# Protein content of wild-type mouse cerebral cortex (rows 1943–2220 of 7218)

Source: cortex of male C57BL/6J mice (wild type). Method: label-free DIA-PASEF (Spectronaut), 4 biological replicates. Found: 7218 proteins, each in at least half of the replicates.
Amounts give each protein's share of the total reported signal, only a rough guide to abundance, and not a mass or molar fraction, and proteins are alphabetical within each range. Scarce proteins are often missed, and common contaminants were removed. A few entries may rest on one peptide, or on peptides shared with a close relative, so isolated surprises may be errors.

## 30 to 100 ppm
symbol	accession	protein_name
Aarsd1	Q3THG9	Alanyl-tRNA editing protein Aarsd1
Abhd14b	E9QN99	Isoform of Q8VCR7, Protein ABHD14B
Acot11	Q8VHQ9	Acyl-coenzyme A thioesterase 11
Actl6b	Q99MR0	Actin-like protein 6B
Adam11	Q9R1V4	Disintegrin and metalloproteinase domain-containing protein 11
Adcy1	O88444	Adenylate cyclase type 1
Adsl	P54822	Adenylosuccinate lyase
Adss2	P46664	Adenylosuccinate synthetase isozyme 2
Agpat3	Q9D517	1-acyl-sn-glycerol-3-phosphate acyltransferase gamma
Aip	O08915	AH receptor-interacting protein
Akr1e2	Q9DCT1	1,5-anhydro-D-fructose reductase
Akr7a2	Q8CG76	Aflatoxin B1 aldehyde reductase member 2
Aldh1a1	P24549	Aldehyde dehydrogenase 1A1
Aldh3a2	P47740	Aldehyde dehydrogenase family 3 member A2
Aldh4a1	Q8CHT0	Delta-1-pyrroline-5-carboxylate dehydrogenase, mitochondrial
Arcn1	Q5XJY5	Coatomer subunit delta
Arf2	Q8BSL7	ADP-ribosylation factor 2
Arfgap2	Q99K28	ADP-ribosylation factor GTPase-activating protein 2
Arhgap35	Q91YM2	Rho GTPase-activating protein 35
Arhgap44	Q5SSM3	Rho GTPase-activating protein 44
Arl13b	Q640N2	ADP-ribosylation factor-like protein 13B
Arpin	Q9D0A3	Arpin
Asap1	Q9QWY8	Arf-GAP with SH3 domain, ANK repeat and PH domain-containing protein 1
Asl	Q91YI0	Argininosuccinate lyase
Asns	Q61024	Asparagine synthetase [glutamine-hydrolyzing]
Aspa	Q8R3P0	Aspartoacylase
Astn1	Q61137	Astrotactin-1
Atat1	Q8K341	Alpha-tubulin N-acetyltransferase 1
Atpaf1	Q811I0	ATP synthase mitochondrial F1 complex assembly factor 1
Atxn10	P28658	Ataxin-10
Babam2	Q8K3W0	BRISC and BRCA1-A complex member 2
Bax	Q07813	Apoptosis regulator BAX
Bcas3	Q8CCN5	BCAS3 microtubule associated cell migration factor
Brinp1	Q920P3	BMP/retinoic acid-inducible neural-specific protein 1
Bub3	Q9WVA3	Mitotic checkpoint protein BUB3
C2cd4c	Q5HZI2	C2 calcium-dependent domain-containing protein 4C
Ca4	Q64444	Carbonic anhydrase 4
Calu	O35887	Calumenin
Ccdc47	Q9D024	PAT complex subunit CCDC47
Ccny	Q8BGU5	Cyclin-Y
Cd99l2	Q8BIF0	CD99 antigen-like protein 2
Cdk16	Q04735	Cyclin-dependent kinase 16
Cds1	P98191	Phosphatidate cytidylyltransferase 1
Chmp3	Q9CQ10	Charged multivesicular body protein 3
Cirbp	P60824	Cold-inducible RNA-binding protein
Clint1	Q5SUH6	Isoform of Q99KN9, Clathrin interactor 1
Clip1	D3Z2Z1	Isoform of Q922J3, CAP-Gly domain-containing linker protein 1
Clip2	Q9Z0H8	CAP-Gly domain-containing linker protein 2
Clybl	Q8R4N0	Citramalyl-CoA lyase, mitochondrial
Cmas	A0A0R4J0B4	Isoform of Q99KK2, Cytidine monophospho-N-acetylneuraminic acid synthetase
Col1a2	Q01149	Collagen alpha-2(I) chain
Copb2	O55029	Coatomer subunit beta'
Copg1	Q9QZE5	Coatomer subunit gamma-1
Cops7a	Q9CZ04	COP9 signalosome complex subunit 7a
Cops9	Q3U898	COP9 signalosome complex subunit 9
Coq9	Q8K1Z0	Ubiquinone biosynthesis protein COQ9, mitochondrial
Crkl	P47941	Crk-like protein
Crocc	Q8CJ40	Rootletin
Cryl1	Q99KP3	Lambda-crystallin homolog
Cryz	P47199	Quinone oxidoreductase
Csnk1e	Q9JMK2	Casein kinase I isoform epsilon
Cstf2	Q8BIQ5	Cleavage stimulation factor subunit 2
Ctnna3	Q65CL1	Catenin alpha-3
Cyld	Q80TQ2	Ubiquitin carboxyl-terminal hydrolase CYLD
D430041D05Rik	A0A2R8VHF1	Isoform of A0A2R8VKG2, RIKEN cDNA D430041D05 gene
Dag1	Q62165	Dystroglycan 1
Dbndd2	Q9CRD4	Dysbindin domain-containing protein 2
Dctn3	Q9Z0Y1	Dynactin subunit 3
Ddx17	Q501J6	Probable ATP-dependent RNA helicase DDX17
Ddx6	P54823	Probable ATP-dependent RNA helicase DDX6
Dhrs1	Q99L04	Dehydrogenase/reductase SDR family member 1
Dhrs4	Q99LB2	Dehydrogenase/reductase SDR family member 4
Diras1	Q91Z61	GTP-binding protein Di-Ras1
Dlgap4	B1AZP2	Disks large-associated protein 4
Dtna	Q9D2N4	Dystrobrevin alpha
Dusp23	Q6NT99	Dual specificity protein phosphatase 23
Ebp	P70245	3-beta-hydroxysteroid-Delta(8),Delta(7)-isomerase
Eftud2	O08810	116 kDa U5 small nuclear ribonucleoprotein component
Eif2s1	Q6ZWX6	Eukaryotic translation initiation factor 2 subunit 1
Eif3g	Q9Z1D1	Eukaryotic translation initiation factor 3 subunit G
Eif3k	Q9DBZ5	Eukaryotic translation initiation factor 3 subunit K
Eif6	O55135	Eukaryotic translation initiation factor 6
Elovl5	Q8BHI7	Very long chain fatty acid elongase 5
Eml2	Q7TNG5	Echinoderm microtubule-associated protein-like 2
Ephb1	Q8CBF3	Ephrin type-B receptor 1
Epn2	J3QNT7	Isoform of Q8CHU3, Epsin-2
Eral1	Q9CZU4	GTPase Era, mitochondrial
Ergic1	Q9DC16	Endoplasmic reticulum-Golgi intermediate compartment protein 1
Erp29	P57759	Endoplasmic reticulum resident protein 29
Etf1	Q8BWY3	Eukaryotic peptide chain release factor subunit 1
Ethe1	Q9DCM0	Persulfide dioxygenase ETHE1, mitochondrial
Ewsr1	Q61545	RNA-binding protein EWS
Exoc5	Q3TPX4	Exocyst complex component 5
Faf2	Q3TDN2	FAS-associated factor 2
Fahd1	Q8R0F8	Oxaloacetate tautomerase FAHD1, mitochondrial
Faim2	Q8K097	Protein lifeguard 2
Fam81a	Q3UXZ6	Protein FAM81A
Fkbp4	P30416	Peptidyl-prolyl cis-trans isomerase FKBP4
Fmr1	P35922	Fragile X messenger ribonucleoprotein 1
Fn3krp	Q8K274	Ketosamine-3-kinase
Fnbp1	Q80TY0	Formin-binding protein 1
Gabarapl2	P60521	Gamma-aminobutyric acid receptor-associated protein-like 2
Gabrb1	P50571	Gamma-aminobutyric acid receptor subunit beta-1
Gba2	Q69ZF3	Non-lysosomal glucosylceramidase
Gde1	Q9JL56	Glycerophosphodiester phosphodiesterase 1
Gnai3	Q9DC51	Guanine nucleotide-binding protein G(i) subunit alpha-3
Gorasp2	Q99JX3	Golgi reassembly-stacking protein 2
Gosr1	O88630	Golgi SNAP receptor complex member 1
Gspt2	Q149F3	Eukaryotic peptide chain release factor GTP-binding subunit ERF3B
Guk1	Q64520	Guanylate kinase
H2bc21	Q64524	Histone H2B type 2-E
Hbb-y	P02104	Hemoglobin subunit epsilon-Y2
Hcn2	O88703	Potassium/sodium hyperpolarization-activated cyclic nucleotide-gated channel 2
Hmgn3	Q9DCB1	High mobility group nucleosome-binding domain-containing protein 3
Hmox2	O70252	Heme oxygenase 2
Hp1bp3	Q3TEA8	Heterochromatin protein 1-binding protein 3
Hsdl2	Q2TPA8	Hydroxysteroid dehydrogenase-like protein 2
Hspb1	P14602	Heat shock protein beta-1
Huwe1	Q7TMY8	E3 ubiquitin-protein ligase HUWE1
Ica1	P97411	Islet cell autoantigen 1
Ide	F6RPJ9	Isoform of Q9JHR7, Insulin-degrading enzyme
Idi1	P58044	Isopentenyl-diphosphate Delta-isomerase 1
Isca1	Q9D924	Iron-sulfur cluster assembly 1 homolog, mitochondrial
Isoc1	Q91V64	Isochorismatase domain-containing protein 1
Jakmip2	D3YXK0	Janus kinase and microtubule-interacting protein 2
Kcnip4	Q6PHZ8	Kv channel-interacting protein 4
Kcnj3	P63250	G protein-activated inward rectifier potassium channel 1
Kcnk1	O08581	Potassium channel subfamily K member 1
Kcnq2	Q9Z351	Potassium voltage-gated channel subfamily KQT member 2
Khdrbs3	Q9R226	KH domain-containing, RNA-binding, signal transduction-associated protein 3
Klc1	E9Q7C9	Isoform of O88447, Kinesin light chain 1
Klhl12	Q8BZM0	Kelch-like protein 12
Lamtor3	O88653	Ragulator complex protein LAMTOR3
Lypla2	Q9WTL7	Acyl-protein thioesterase 2
Lzts3	A2AHG0	Leucine zipper putative tumor suppressor 3
Magi2	Q9WVQ1	Membrane-associated guanylate kinase, WW and PDZ domain-containing protein 2
Map1s	Q8C052	Microtubule-associated protein 1S
Marcksl1	P28667	MARCKS-related protein
Mccc2	Q3ULD5	Methylcrotonoyl-CoA carboxylase beta chain, mitochondrial
Mdp1	Q9D967	Magnesium-dependent phosphatase 1
Mesd	Q9ERE7	LRP chaperone MESD
Mmut	P16332	Methylmalonyl-CoA mutase, mitochondrial
Mprip	Q5SWZ5	Isoform of P97434, Myosin phosphatase Rho-interacting protein
Mrpl12	Q9DB15	Large ribosomal subunit protein bL12m
Msmo1	Q9CRA4	Methylsterol monooxygenase 1
Msra	Q9D6Y7	Mitochondrial peptide methionine sulfoxide reductase
Mtdh	Q80WJ7	Protein LYRIC
Mtor	Q9JLN9	Serine/threonine-protein kinase mTOR
Naga	Q9QWR8	Alpha-N-acetylgalactosaminidase
Nagk	Q9QZ08	N-acetyl-D-glucosamine kinase
Nans	Q99J77	N-acetylneuraminate-9-phosphate synthase
Nav3	Q80TN7	Neuron navigator 3
Necab2	Q91ZP9	N-terminal EF-hand calcium-binding protein 2
Nid2	O88322	Nidogen-2
Nol6	Q8R5K4	Nucleolar protein 6
Nt5m	Q8VCE6	5'(3')-deoxyribonucleotidase, mitochondrial
Ntrk2	P15209	BDNF/NT-3 growth factors receptor
Nudt21	Q9CQF3	Cleavage and polyadenylation specificity factor subunit 5
Numb	Q9QZS3	Protein numb homolog
Oga	Q9EQQ9	Protein O-GlcNAcase
Ogt	Q8CGY8	UDP-N-acetylglucosamine--peptide N-acetylglucosaminyltransferase 110 kDa subunit
Ophn1	Q99J31	Oligophrenin-1
Ostc	Q78XF5	Oligosaccharyltransferase complex subunit OSTC
Pakap	O54931	PALM2-AKAP2 fusion protein
Pcyox1l	Q8C7K6	Prenylcysteine oxidase 1-like
Pdk1	Q8BFP9	[Pyruvate dehydrogenase (acetyl-transferring)] kinase isozyme 1, mitochondrial
Pdk2	Q9JK42	[Pyruvate dehydrogenase (acetyl-transferring)] kinase isozyme 2, mitochondrial
Pdk3	Q922H2	[Pyruvate dehydrogenase (acetyl-transferring)] kinase isozyme 3, mitochondrial
Pef1	Q8BFY6	Peflin
Pfdn4	E9Q6U4	Isoform of Q3UWL8, Prefoldin subunit 4
Pfdn5	Q9WU28	Prefoldin subunit 5
Phospho1	Q8R2H9	Phosphoethanolamine/phosphocholine phosphatase
Pih1d1	Q9CQJ2	PIH1 domain-containing protein 1
Pkia	P63248	cAMP-dependent protein kinase inhibitor alpha
Plbd2	Q3TCN2	Putative phospholipase B-like 2
Pllp	Q9DCU2	Plasmolipin
Plp2	Q9R1Q7	Proteolipid protein 2
Plpbp	Q9Z2Y8	Pyridoxal phosphate homeostasis protein
Plxna1	P70206	Plexin-A1
Pmm1	O35621	Phosphomannomutase 1
Ppp2r5a	Q6PD03	Serine/threonine-protein phosphatase 2A 56 kDa regulatory subunit alpha isoform
Prkcd	P28867	Protein kinase C delta type
Prkg2	E9QPH0	Isoform of Q61410, cGMP-dependent protein kinase
Prmt8	Q6PAK3	Protein arginine N-methyltransferase 8
Prpf39	E9QJV4	Isoform of Q8K2Z2, Pre-mRNA-processing factor 39
Psmb3	Q9R1P1	Proteasome subunit beta type-3
Psmd13	Q9WVJ2	26S proteasome non-ATPase regulatory subunit 13
Ptgds	O09114	Prostaglandin-H2 D-isomerase
Ptma	P26350	Prothymosin alpha
Ptpn5	P54830	Tyrosine-protein phosphatase non-receptor type 5
Ptprg	F8VQD7	Isoform of Q05909, Receptor-type tyrosine-protein phosphatase gamma
Ptprn2	P80560	Receptor-type tyrosine-protein phosphatase N2
Pum2	Q80U58	Pumilio homolog 2
Pycr2	Q922Q4	Pyrroline-5-carboxylate reductase 2
Pyurf	Q9D1C3	Protein preY, mitochondrial
Rae1	Q8C570	mRNA export factor
Ralbp1	Q62172	RalA-binding protein 1
Rapgef4	Q9EQZ6	Rap guanine nucleotide exchange factor 4
Rasa3	Q60790	Ras GTPase-activating protein 3
Rbbp4	Q60972	Histone-binding protein RBBP4
Relch	E9QM90	Isoform of Q148V7, RAB11-binding protein RELCH
Rftn2	Q8CHX7	Raftlin-2
Rpl29	P47915	Large ribosomal subunit protein eL29
Rpl37a	P61514	Large ribosomal subunit protein eL43
RtcA	Q9D7H3	RNA 3'-terminal phosphate cyclase
Rtf1	A2AQ19	RNA polymerase-associated protein RTF1 homolog
Rtn4r	Q99PI8	Reticulon-4 receptor
Ruvbl1	P60122	RuvB-like 1
Scamp3	O35609	Secretory carrier-associated membrane protein 3
Scn2b	Q56A07	Sodium channel regulatory subunit beta-2
Scoc	Q78YZ6	Short coiled-coil protein
Sec11c	Q9D8V7	Signal peptidase complex catalytic subunit SEC11C
Sec13	Q9D1M0	Protein SEC13 homolog
Sec24b	Q80ZX0	Sec24-related gene family, member B (S. cerevisiae)
Serpina1d	Q00897	Alpha-1-antitrypsin 1-4
Serpina1e	Q00898	Alpha-1-antitrypsin 1-5
Shank1	D3YZU5	Isoform of D3YZU1, SH3 and multiple ankyrin repeat domains protein 1
Slc22a23	Q3UHH2	Solute carrier family 22 member 23
Slc24a4	Q8CGQ8	Sodium/potassium/calcium exchanger 4
Slc25a51	Q5HZI9	Mitochondrial nicotinamide adenine dinucleotide transporter SLC25A51
Slc30a1	Q60738	Proton-coupled zinc antiporter SLC30A1
Slc4a8	Q8JZR6	Electroneutral sodium bicarbonate exchanger 1
Slc7a14	Q8BXR1	Solute carrier family 7 member 14
Slc7a8	Q9QXW9	Large neutral amino acids transporter small subunit 2
Snrpa	Q62189	U1 small nuclear ribonucleoprotein A
Snx27	Q3UHD6	Sorting nexin-27
Sorbs1	A0A286YCI8	Isoform of Q62417, Sorbin and SH3 domain-containing protein 1
Sparcl1	P70663	SPARC-like protein 1
Spred1	Q924S8	Sprouty-related, EVH1 domain-containing protein 1
Sptb	Q3UGX2	Isoform of P15508, Spectrin beta chain
Sptbn4	E9PX29	Spectrin beta chain
Srgap2	Q91Z67	SLIT-ROBO Rho GTPase-activating protein 2
Srsf6	Q3TWW8	Serine/arginine-rich splicing factor 6
Stat1	A0A087WSP5	Isoform of P42225, Signal transducer and activator of transcription
Strip2	Q8C9H6	Striatin-interacting proteins 2
Stt3a	P46978	Dolichyl-diphosphooligosaccharide--protein glycosyltransferase subunit STT3A
Stxbp2	Q64324	Syntaxin-binding protein 2
Tamm41	Q3TUH1	Phosphatidate cytidylyltransferase, mitochondrial
Tango2	P54797	Transport and Golgi organization 2 homolog
Tecpr1	Q80VP0	Tectonin beta-propeller repeat-containing protein 1
Tfrc	Q62351	Transferrin receptor protein 1
Thumpd1	Q99J36	THUMP domain-containing protein 1
Timm8a1	Q9WVA2	Mitochondrial import inner membrane translocase subunit Tim8 A
Tjp1	B9EHJ3	Isoform of P39447, Tight junction protein ZO-1
Tmed10	Q9D1D4	Transmembrane emp24 domain-containing protein 10
Tmed7	D3YZZ5	Transmembrane p24-trafficking protein 7
Tmem160	Q9D938	Transmembrane protein 160
Tmem205	Q91XE8	Transmembrane protein 205
Tmem254	P0DN89	Transmembrane protein 254
Tmem33	Q9CR67	Transmembrane protein 33
Tmem43	Q9DBS1	Transmembrane protein 43
Tmod1	P49813	Tropomodulin-1
Tmx1	Q8VBT0	Thioredoxin-related transmembrane protein 1
Tmx2	Q9D710	Thioredoxin-related transmembrane protein 2
Tpm4	Q6IRU2	Tropomyosin alpha-4 chain
Trappc1	Q5NCF2	Trafficking protein particle complex subunit 1
Tsg101	Q61187	Tumor susceptibility gene 101 protein
Tspan7	Q62283	Tetraspanin-7
Tsr2	Q8C8T8	Pre-rRNA-processing protein TSR2 homolog
Ttl	P38585	Tubulin--tyrosine ligase
U2af1	Q9D883	Splicing factor U2AF 35 kDa subunit
Uap1l1	Q3TW96	UDP-N-acetylhexosamine pyrophosphorylase-like protein 1
Uba3	Q8C878	NEDD8-activating enzyme E1 catalytic subunit
Ube2b	P63147	Ubiquitin-conjugating enzyme E2 B
Uchl3	Q9JKB1	Ubiquitin carboxyl-terminal hydrolase isozyme L3
Uchl5	Q9WUP7	Ubiquitin carboxyl-terminal hydrolase isozyme L5
Uggt1	Q6P5E4	UDP-glucose:glycoprotein glucosyltransferase 1
Unc13b	E9Q263	Isoform of Q9Z1N9, Protein unc-13 homolog B
Uqcc1	Q9CWU6	Ubiquinol-cytochrome c reductase complex assembly factor 1
Vmp1	Q99KU0	Vacuole membrane protein 1
Vps26a	P40336	Vacuolar protein sorting-associated protein 26A
Wasl	Q91YD9	Actin nucleation-promoting factor WASL
Wdr13	Q91V09	WD repeat-containing protein 13
Wdr47	Q8CGF6	WD repeat-containing protein 47
Xpo4	Q9ESJ0	Exportin-4
Ythdf2	Q91YT7	YTH domain-containing family protein 2
Znf326	O88291	DBIRD complex subunit ZNF326
Zranb2	Q9R020	Zinc finger Ran-binding domain-containing protein 2